**CESA2 (Probable cellulose synthase A catalytic subunit 2 [UDP-forming]), Oryza sativa**

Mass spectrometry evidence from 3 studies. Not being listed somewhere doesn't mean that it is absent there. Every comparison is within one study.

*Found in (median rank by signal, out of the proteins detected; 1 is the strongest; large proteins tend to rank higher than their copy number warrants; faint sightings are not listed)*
- leaf — no. 1400 of 5400 (2 studies, 1100 to 1700)
- seed — no. 2100 of 6000 (1 study)
- shoot — no. 2000 of 4300 (1 study)
- shoot (Oryza sativa with Rhizoctonia solani) — no. 2200 of 4300 (1 study)